Title: 4-Acetamidoantipyrine

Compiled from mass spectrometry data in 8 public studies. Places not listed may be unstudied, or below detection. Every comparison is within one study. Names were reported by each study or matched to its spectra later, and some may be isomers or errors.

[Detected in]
river water (microbial community): 2 studies
drinking water (microbial community): 1 study
coastal seawater (microbial community): 1 study
wastewater effluent (microbial community): 1 study
seawater (microbial community): 1 study

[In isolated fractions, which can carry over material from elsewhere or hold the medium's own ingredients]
stromatolite barrage pool water, dissolved organic matter (microbial community): 1 study
coastal seawater, dissolved organic matter (microbial community): 1 study
seawater, PPL-extractable dissolved organic matter (microbial community): 1 study
river water, PPL-extractable dissolved organic matter (microbial community): 1 study
surf zone water, PPL-extractable dissolved organic matter (microbial community): 1 study